## SCO2548 (Hit-family protein), Streptomyces coelicolor

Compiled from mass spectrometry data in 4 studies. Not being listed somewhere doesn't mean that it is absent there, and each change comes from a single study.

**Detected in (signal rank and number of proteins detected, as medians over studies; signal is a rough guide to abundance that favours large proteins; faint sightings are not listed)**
  cultured cells [no. 580 of 1900 (4 studies, 180 to 800)]

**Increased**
  65 h vs 33 h after inoculation (after vs before phosphate depletion) — mycelium of Streptomyces coelicolor M1152 from batch fermentations — 1.9× (n=3)

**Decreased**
  strain 9H1A vs wild type — Streptomyces coelicolor colonies grown on SFM agar — 1.7× (n=3)